**Mus musculus Ssfa2 (Sperm-specific antigen 2 homolog)**

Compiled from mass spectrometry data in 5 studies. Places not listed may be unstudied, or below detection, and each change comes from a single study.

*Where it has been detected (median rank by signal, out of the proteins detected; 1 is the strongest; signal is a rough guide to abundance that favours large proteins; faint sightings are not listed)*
* ML-1 cells [#3200 of 7100 (1 study)]
* MH22a cells [#4000 of 6300 (1 study)]

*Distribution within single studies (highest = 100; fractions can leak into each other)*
* kidney 100, liver 73, brain 26

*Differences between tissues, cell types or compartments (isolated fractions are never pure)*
* kidney vs brain, in Mus musculus: 3.8-fold higher (n=2)
* liver vs brain, in Mus musculus: 2.8-fold higher (n=2)

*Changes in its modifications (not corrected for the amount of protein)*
* S326 phosphorylation (UID78022): 1 Gy X-rays vs unirradiated, 5 min after irradiation, in mouse IB10 embryonic stem cells: 5.7-fold lower (n=6)
* S326 phosphorylation (UID78022): 0.1 Gy X-rays vs unirradiated, 0.5 h after irradiation, in mouse IB10 embryonic stem cells: 2-fold lower (n=6)
* S326 phosphorylation (UID78022): 1 Gy X-rays vs unirradiated, 4 h after irradiation, in mouse IB10 embryonic stem cells: 2-fold lower (n=6)
* S673 phosphorylation (A2AQD6): pilocarpine-induced status epilepticus vs mock treatment, both 24 h after, diazepam given to both, in hippocampus of adult male C57BL/6N mice: 1.4-fold higher (n=4)
* S738 phosphorylation (A2AQD6): pilocarpine-induced status epilepticus vs mock treatment, both 24 h after, diazepam given to both, in hippocampus of adult male C57BL/6N mice: 1.3-fold higher (n=4)
* S90 phosphorylation (A2AQD6): pilocarpine-induced status epilepticus vs mock treatment, both 24 h after, diazepam given to both, in hippocampus of adult male C57BL/6N mice: 1.4-fold higher (n=4)